**Proteome of motile vesicles (MoVes) released by migrating human MDA-MB-231 breast cancer cells (rows 1–289 of 6363)**

Motile vesicles (MoVes) are large extracellular vesicles, about 2–5 μm across, that migrating cancer cells shed when their trailing edge retracts. Here they were collected from MDA-MB-231 cells, a mesenchymal-like human triple-negative breast cancer line. The study reports that MoVes carry genomic DNA and whole organelles such as mitochondria.

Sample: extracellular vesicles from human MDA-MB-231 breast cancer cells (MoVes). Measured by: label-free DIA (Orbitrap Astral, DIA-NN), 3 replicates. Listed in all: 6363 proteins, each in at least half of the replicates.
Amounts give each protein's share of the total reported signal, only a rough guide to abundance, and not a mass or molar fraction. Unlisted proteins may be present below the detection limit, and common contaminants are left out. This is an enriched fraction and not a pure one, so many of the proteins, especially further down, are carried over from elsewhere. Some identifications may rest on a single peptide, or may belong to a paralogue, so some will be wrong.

Rank	Gene	Accession	Abundance (%)	Known location
1	ACTG1	P63261	3	cytoplasm and cytoskeleton
2	SLC25A5	P05141	1.8	mitochondrion and membrane
3	SLC25A3	Q00325	1.8	mitochondrion
4	VDAC1	P21796	1.4	mitochondrion and cell membrane
5	ATP1A1	P05023	1.1	cell membrane and basolateral cell membrane
6	HSPE1	P61604	1.1	mitochondrion
7	VDAC2	P45880	1	mitochondrion and membrane
8	SLC3A2	P08195	0.94	apical cell membrane and cell membrane
9	HSP90B1	P14625	0.93	endoplasmic reticulum and sarcoplasmic reticulum lumen
10	PHB1	P35232	0.92	mitochondrion and nucleus
11	HSPA5	P11021	0.9	endoplasmic reticulum and melanosome
12	SSR1	P43307	0.82	endoplasmic reticulum
13	PHB2	Q99623	0.8	mitochondrion and cytoplasm
14	SLC25A6	P12236	0.77	mitochondrion and membrane
15	MSN	P26038	0.75	cell membrane and cytoplasm
16	HLA-C	P10321	0.75	cell membrane and endoplasmic reticulum
17	ITGA3	P26006	0.71	cell membrane and cell projection
18	HSPA9	P38646	0.71	mitochondrion and nucleus
19	GAPDH	P04406	0.6	cytoplasm and cytosol
20	HSPD1	P10809	0.59	mitochondrion
21	MDH2	P40926	0.59	mitochondrion
22	H4C1	P62805	0.58	nucleus and chromosome
23	ITGB1	P05556	0.57	cell membrane and cell projection
24	VDAC3	Q9Y277	0.57	mitochondrion and membrane
25	BSG	P35613	0.56	melanosome and cell membrane
26	APMAP	Q9HDC9	0.54	membrane
27	HSP90AB1	P08238	0.51	cytoplasm and melanosome
28	CANX	P27824	0.48	endoplasmic reticulum and mitochondrion
29	MYADM	Q96S97	0.48	membrane
30	CALR	P27797	0.48	endoplasmic reticulum and cytoplasm
31	TUBA1C	Q9BQE3	0.46	cytoplasm and cytoskeleton
32	ATP1B1	P05026	0.43	cell membrane and apical cell membrane
33	CS	O75390	0.39	mitochondrion
34	NT5E	P21589	0.38	cell membrane
35	ATP5F1A	P25705	0.37	mitochondrion and cell membrane
36	SLC25A24	Q6NUK1	0.37	mitochondrion
37	HLA-B	P01889	0.36	cell membrane and endoplasmic reticulum
38	HSPA8	P11142	0.36	cytoplasm and melanosome
39	P4HB	P07237	0.35	endoplasmic reticulum and melanosome
40	EEF1A1	P68104	0.34	cytoplasm and nucleus
41	YWHAZ	P63104	0.33	cytoplasm and melanosome
42	ACTN4	O43707	0.32	nucleus and cytoplasm
43	LRPPRC	P42704	0.32	mitochondrion and nucleus
44	CYC1	P08574	0.32	mitochondrion
45	ATP5F1B	P06576	0.32	mitochondrion
46	SLC25A4	P12235	0.31	mitochondrion and membrane
47	C1QBP	Q07021	0.31	mitochondrion and nucleus
48	DDOST	P39656	0.31	endoplasmic reticulum
49	DLST	P36957	0.3	mitochondrion and nucleus
50	COX5B	P10606	0.29	mitochondrion
51	SLC16A3	O15427	0.29	cell membrane and basolateral cell membrane
52	TOMM40	O96008	0.29	mitochondrion
53	TMED9	Q9BVK6	0.28	endoplasmic reticulum and Golgi
54	RPN1	P04843	0.28	endoplasmic reticulum and melanosome
55	HM13	Q8TCT9	0.28	endoplasmic reticulum and membrane
56	ATP1B3	P54709	0.28	apical cell membrane and basolateral cell membrane
57	TFRC	P02786	0.28	cell membrane and melanosome
58	ATP5MG	O75964	0.28	mitochondrion
59	ENO1	P06733	0.28	cytoplasm and cell membrane
60	GOT2	P00505	0.27	mitochondrion and cell membrane
61	PPIB	P23284	0.27	virion and endoplasmic reticulum
62	PLP2	Q04941	0.27	membrane
63	PRDX3	P30048	0.27	mitochondrion and cytoplasm
64	SYPL1	Q16563	0.27	cytoplasmic vesicle membrane and melanosome
65	ANXA2	P07355	0.26	secreted and extracellular space
66	TMEM109	Q9BVC6	0.25	nucleus and endoplasmic reticulum
67	GNB2	P62879	0.25	cytoplasm and perinuclear region
68	RAB3D	O95716	0.25	cell membrane
69	ANXA5	P08758	0.24	
70	PDIA3	P30101	0.24	endoplasmic reticulum and melanosome
71	SSBP1	Q04837	0.24	mitochondrion
72	EBP	Q15125	0.24	endoplasmic reticulum and nucleus
73	MTCH2	Q9Y6C9	0.23	mitochondrion
74	HLA-A	P04439	0.23	cell membrane and endoplasmic reticulum
75	ACTN1	P12814	0.23	cytoplasm and cytoskeleton
76	CAV1	Q03135	0.23	Golgi and cell membrane
77	SFXN1	Q9H9B4	0.23	mitochondrion
78	LDHA	P00338	0.23	cytoplasm
79	TUFM	P49411	0.23	mitochondrion
80	SHMT2	P34897	0.22	mitochondrion and cytoplasm
81	MT-CO2	P00403	0.22	mitochondrion
82	PDIA6	Q15084	0.22	endoplasmic reticulum and cell membrane
83	SLC7A5	Q01650	0.21	apical cell membrane and cell membrane
84	SLC1A5	Q15758	0.21	cell membrane and melanosome
85	PFN1	P07737	0.21	cytoplasm and cytoskeleton
86	TPM4	P67936	0.21	cytoplasm and cytoskeleton
87	PKM	P14618	0.19	cytoplasm and nucleus
88	PRKCSH	P14314	0.19	endoplasmic reticulum
89	UQCRC1	P31930	0.19	mitochondrion
90	CYCS	P99999	0.18	mitochondrion
91	F3	P13726	0.18	membrane and secreted
92	GHITM	Q9H3K2	0.18	mitochondrion
93	ERLIN1	O75477	0.18	endoplasmic reticulum
94	GLUD1	P00367	0.18	mitochondrion and endoplasmic reticulum
95	ALDH2	P05091	0.18	mitochondrion
96	GANAB	Q14697	0.18	endoplasmic reticulum and Golgi
97	MYL6	P60660	0.17	
98	STOML2	Q9UJZ1	0.17	cell membrane and mitochondrion
99	IMMT	Q16891	0.17	mitochondrion
100	ATP5PD	O75947	0.17	mitochondrion
101	LAMP1	P11279	0.17	lysosome and endosome membrane
102	TUBB	P07437	0.17	cytoplasm and cytoskeleton
103	GPD2	P43304	0.17	mitochondrion
104	DAD1	P61803	0.17	endoplasmic reticulum
105	RAC1	P63000	0.17	cell membrane and melanosome
106	LMAN2	Q12907	0.17	endoplasmic reticulum and Golgi
107	RAP1A	P62834	0.16	cell membrane and cytoplasm
108	ALDOA	P04075	0.16	cytoplasm and myofibril
109	NME1	P15531	0.16	cytoplasm and nucleus
110	NCEH1	Q6PIU2	0.15	cell membrane and microsome
111	CFL1	P23528	0.15	nucleus and cytoplasm
112	COX4I1	P13073	0.15	mitochondrion
113	CLIC1	O00299	0.15	nucleus and cytoplasm
114	ITGA2	P17301	0.15	membrane
115	TMED10	P49755	0.15	endoplasmic reticulum and Golgi
116	NNT	Q13423	0.15	mitochondrion
117	MYOF	Q9NZM1	0.15	cell membrane and nucleus
118	TMEM33	P57088	0.15	endoplasmic reticulum and melanosome
119	SAMM50	Q9Y512	0.15	mitochondrion and cytoplasm
120	CD44	P16070	0.14	cell membrane and cell projection
121	YWHAE	P62258	0.14	nucleus and cytoplasm
122	CKAP4	Q07065	0.14	endoplasmic reticulum and cell membrane
123	UQCRB	P14927	0.14	mitochondrion
124	AK2	P54819	0.14	mitochondrion
125	S100A10	P60903	0.14	
126	STT3A	P46977	0.13	endoplasmic reticulum
127	TXNDC5	Q8NBS9	0.13	endoplasmic reticulum
128	TUBB6	Q9BUF5	0.13	cytoplasm and cytoskeleton
129	ATP5PB	P24539	0.13	mitochondrion
130	LETM1	O95202	0.13	mitochondrion
131	ITGA5	P08648	0.13	cell membrane and cell junction
132	RPS27A	P62979	0.13	cytoplasm and nucleus
133	H2BC15	Q99877	0.13	nucleus and chromosome
134	SYNGR2	O43760	0.13	cytoplasmic vesicle membrane and cytoplasmic vesicle
135	MYH9	P35579	0.13	cytoplasm and cytoskeleton
136	CDCP1	Q9H5V8	0.13	cell membrane and secreted
137	HSP90AA1	P07900	0.12	nucleus and cytoplasm
138	PDIA4	P13667	0.12	endoplasmic reticulum and melanosome
139	CALM1	P0DP23	0.12	cytoplasm and cytoskeleton
140	PLS3	P13797	0.12	cytoplasm
141	FLNB	O75369	0.12	cytoplasm and cell cortex
142	OSTC	Q9NRP0	0.12	endoplasmic reticulum and membrane
143	ATP5MF	P56134	0.12	mitochondrion
144	COX7A2	P14406	0.12	mitochondrion
145	SLC43A3	Q8NBI5	0.12	basolateral cell membrane
146	TMX1	Q9H3N1	0.12	endoplasmic reticulum and mitochondrion
147	TRAP1	Q12931	0.12	mitochondrion
148	COX7C	P15954	0.12	mitochondrion
149	VIM	P08670	0.12	cytoplasm and cytoskeleton
150	SERPINH1	P50454	0.11	endoplasmic reticulum
151	HADH	Q16836	0.11	mitochondrion
152	PRDX1	Q06830	0.11	cytoplasm and melanosome
153	ALCAM	Q13740	0.11	cell membrane and cell projection
154	MMP14	P50281	0.11	cell membrane and melanosome
155	COX6C	P09669	0.11	mitochondrion
156	UQCRQ	O14949	0.11	mitochondrion
157	HYOU1	Q9Y4L1	0.11	endoplasmic reticulum
158	SEC11A	P67812	0.11	endoplasmic reticulum
159	ERP29	P30040	0.11	endoplasmic reticulum and melanosome
160	PPIA	P62937	0.11	cytoplasm and secreted
161	SLC29A1	Q99808	0.11	basolateral cell membrane and apical cell membrane
162	SLC25A11	Q02978	0.11	mitochondrion
163	CD151	P48509	0.11	cell membrane
164	CTSD	P07339	0.11	lysosome and melanosome
165	ARF4	P18085	0.11	Golgi and membrane
166	HADHA	P40939	0.11	mitochondrion
167	SSR4	P51571	0.11	endoplasmic reticulum
168	CD55	P08174	0.1	cell membrane and secreted
169	UQCR10	Q9UDW1	0.1	mitochondrion
170	SOD2	P04179	0.1	mitochondrion
171	CD59	P13987	0.1	cell membrane and secreted
172	SDHB	P21912	0.1	mitochondrion
173	SLC25A13	Q9UJS0	0.1	mitochondrion
174	SLC25A1	P53007	0.1	mitochondrion
175	ANXA1	P04083	0.1	nucleus and cytoplasm
176	TMEM43	Q9BTV4	0.099	endoplasmic reticulum and nucleus
177	PDHA1	P08559	0.099	mitochondrion
178	ITGA6	P23229	0.099	cell membrane
179	OCIAD2	Q56VL3	0.099	endosome and mitochondrion
180	H2AZ1	P0C0S5	0.097	nucleus and chromosome
181	ADGRE5	P48960	0.097	cell membrane and secreted
182	ATP5F1C	P36542	0.097	mitochondrion
183	ACO2	Q99798	0.096	mitochondrion
184	NDUFB10	O96000	0.096	mitochondrion
185	CYB5R3	P00387	0.095	endoplasmic reticulum and mitochondrion
186	HIC2	Q96JB3	0.095	nucleus
187	DLAT	P10515	0.095	mitochondrion
188	LONP1	P36776	0.095	mitochondrion
189	SEC61B	P60468	0.095	endoplasmic reticulum
190	WDR1	O75083	0.095	cytoplasm and cytoskeleton
191	LGALS1	P09382	0.094	secreted and extracellular space
192	TM9SF3	Q9HD45	0.094	membrane
193	SEC61A1	P61619	0.094	endoplasmic reticulum
194	ATAD3A	Q9NVI7	0.093	mitochondrion
195	AGK	Q53H12	0.093	mitochondrion
196	SLC25A22	Q9H936	0.093	mitochondrion
197	ACAT1	P24752	0.092	mitochondrion
198	MPZL1	O95297	0.092	membrane
199	IKBIP	Q70UQ0	0.091	endoplasmic reticulum
200	MRPS16	Q9Y3D3	0.091	mitochondrion
201	NDUFS2	O75306	0.091	mitochondrion
202	ANXA6	P08133	0.09	cytoplasm and melanosome
203	COA3	Q9Y2R0	0.09	mitochondrion
204	LDHB	P07195	0.09	cytoplasm and mitochondrion
205	HADHB	P55084	0.09	mitochondrion and endoplasmic reticulum
206	GNA11	P29992	0.089	cell membrane and cytoplasm
207	SFXN3	Q9BWM7	0.089	mitochondrion
208	FKBP2	P26885	0.088	endoplasmic reticulum
209	TPI1	P60174	0.088	cytoplasm
210	RHOA	P61586	0.088	cell membrane and cytoplasm
211	GABARAPL2	P60520	0.088	cytoplasmic vesicle and autophagosome
212	NCSTN	Q92542	0.088	membrane and cytoplasmic vesicle membrane
213	IARS2	Q9NSE4	0.088	mitochondrion
214	MYL12B	O14950	0.088	
215	SLIRP	Q9GZT3	0.088	mitochondrion and nucleus
216	TMED5	Q9Y3A6	0.088	endoplasmic reticulum and Golgi
217	GNAI2	P04899	0.087	cytoplasm and cytoskeleton
218	MIF	P14174	0.087	secreted and cytoplasm
219	OAT	P04181	0.086	mitochondrion
220	EMC1	Q8N766	0.085	endoplasmic reticulum
221	MT-ATP6	P00846	0.085	mitochondrion
222	ITGB4	P16144	0.085	cell membrane and cell junction
223	MYO1C	O00159	0.085	cytoplasm and nucleus
224	STT3B	Q8TCJ2	0.085	endoplasmic reticulum
225	GNAS	P63092	0.084	cell membrane
226	RPN2	P04844	0.082	endoplasmic reticulum
227	OCIAD1	Q9NX40	0.082	endosome
228	CLTC	Q00610	0.081	cytoplasmic vesicle membrane and membrane
229	TIMM9	Q9Y5J7	0.081	mitochondrion
230	GNB1	P62873	0.08	
231	SCARB2	Q14108	0.079	lysosome
232	NDUFS3	O75489	0.079	mitochondrion
233	PRDX4	Q13162	0.078	cytoplasm and endoplasmic reticulum
234	POTEF	A5A3E0	0.078	cytoplasm and cell cortex
235	PGRMC2	O15173	0.077	membrane and nucleus
236	GPRC5A	Q8NFJ5	0.077	cell membrane and cytoplasmic vesicle membrane
237	PRDX6	P30041	0.077	cytoplasm and lysosome
238	CDC42	P60953	0.077	cell membrane and cytoplasm
239	NPTN	Q9Y639	0.077	cell membrane and postsynaptic density
240	ATP2B1	P20020	0.077	cell membrane and basolateral cell membrane
241	TM9SF4	Q92544	0.076	membrane and Golgi
242	DECR1	Q16698	0.076	mitochondrion
243	YWHAB	P31946	0.076	cytoplasm and melanosome
244	MRPL12	P52815	0.075	mitochondrion
245	SLC35A4	L0R6Q1	0.075	mitochondrion
246	ELOVL5	Q9NYP7	0.075	endoplasmic reticulum and cell projection
247	ERLIN2	O94905	0.075	endoplasmic reticulum
248	FLNA	P21333	0.075	cytoplasm and cell cortex
249	CHCHD3	Q9NX63	0.074	mitochondrion and cytoplasm
250	IQGAP1	P46940	0.074	cell membrane and nucleus
251	CNP	P09543	0.074	membrane and melanosome
252	PGK1	P00558	0.073	cytoplasm and cytosol
253	SLC25A10	Q9UBX3	0.073	mitochondrion
254	TUBA4A	P68366	0.073	cytoplasm and cytoskeleton
255	EGFR	P00533	0.073	cell membrane and endoplasmic reticulum
256	EZR	P15311	0.073	apical cell membrane and cell projection
257	MBOAT7	Q96N66	0.072	endoplasmic reticulum
258	EEF2	P13639	0.072	cytoplasm and nucleus
259	TMEM160	Q9NX00	0.072	mitochondrion
260	PYCR2	Q96C36	0.072	cytoplasm and mitochondrion
261	ACTBL2	Q562R1	0.071	cytoplasm and cytoskeleton
262	ERO1A	Q96HE7	0.071	endoplasmic reticulum and Golgi
263	OGDH	Q02218	0.07	mitochondrion and nucleus
264	EPHX1	P07099	0.07	microsome membrane and endoplasmic reticulum
265	GSTO1	P78417	0.069	cytoplasm and cytosol
266	TGM2	P21980	0.069	cytoplasm and cytosol
267	SQOR	Q9Y6N5	0.069	mitochondrion
268	PGRMC1	O00264	0.069	microsome membrane and smooth endoplasmic reticulum membrane
269	MTX2	O75431	0.068	mitochondrion
270	PCYOX1	Q9UHG3	0.068	lysosome
271	MAGT1	Q9H0U3	0.068	cell membrane and endoplasmic reticulum
272	RPL10A	P62906	0.067	cytoplasm
273	FTH1	P02794	0.067	cytoplasm and lysosome
274	SPCS1	Q9Y6A9	0.067	endoplasmic reticulum
275	ATP2A2	P16615	0.066	endoplasmic reticulum and sarcoplasmic reticulum membrane
276	ATP5MK	Q96IX5	0.065	mitochondrion
277	AFG3L2	Q9Y4W6	0.065	mitochondrion
278	ACADVL	P49748	0.065	mitochondrion
279	HSD17B10	Q99714	0.065	mitochondrion
280	AP2S1	P53680	0.065	cell membrane and membrane
281	ACOT9	Q9Y305	0.064	mitochondrion
282	MGST2	Q99735	0.063	endoplasmic reticulum and microsome membrane
283	ACADM	P11310	0.063	mitochondrion
284	CISD2	Q8N5K1	0.063	endoplasmic reticulum and mitochondrion
285	EMP3	P54852	0.063	membrane
286	HK1	P19367	0.062	mitochondrion and cytoplasm
287	NDUFB3	O43676	0.062	mitochondrion
288	RAB5C	P51148	0.061	cell membrane and early endosome membrane
289	DAP3	P51398	0.061	mitochondrion

Mitochondrial proteins dominate the top of the list. They include the ADP/ATP translocases, the phosphate carrier SLC25A3, the VDAC channels, the prohibitins, HSPE1, HSPD1, HSPA9 and ATP synthase subunits, which fits mitochondria packaged inside the vesicles. ER chaperones (HSPA5, HSP90B1, calnexin, calreticulin) and plasma membrane proteins also rank high.